PP2A regulatory subunit TAP46 (TAP46), Arabidopsis thaliana

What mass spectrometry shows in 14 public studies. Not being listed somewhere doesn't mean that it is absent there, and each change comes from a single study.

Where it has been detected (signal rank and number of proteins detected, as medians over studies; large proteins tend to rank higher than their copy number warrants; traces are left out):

• cell suspension culture — rank 2300 of 4800 (1 study)
• cultured cells — rank 2200 of 3500 (3 studies, 1300 to 3700)
• whole plant — rank 3900 of 8500 (2 studies, 3400 to 4300)
• root — rank 3700 of 7800 (2 studies, 2900 to 4500)
• seedling — rank 3100 of 5400 (4 studies, 2200 to 3400)

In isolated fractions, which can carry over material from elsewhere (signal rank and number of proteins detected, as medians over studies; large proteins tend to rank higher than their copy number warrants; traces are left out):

• cell suspension culture, soluble fraction — rank 960 of 6000 (1 study)

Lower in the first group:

• Arabidopsis thaliana cell suspension cultures | light-grown vs dark-grown | 1.6× (n=4)
• Arabidopsis thaliana Col-0 plants | carbon starvation vs control with carbon | 1.5× (n=4)

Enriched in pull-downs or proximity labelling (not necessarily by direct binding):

• ADP-ribose affinity pull-downs from leaves of Arabidopsis thaliana plants expressing dexamethasone-inducible AvrRpm1-HA, treated with dexamethasone | functional Af1521 macro domain vs non-functional G42E macro domain pull-down | quantified only in Af1521 macro (n=3)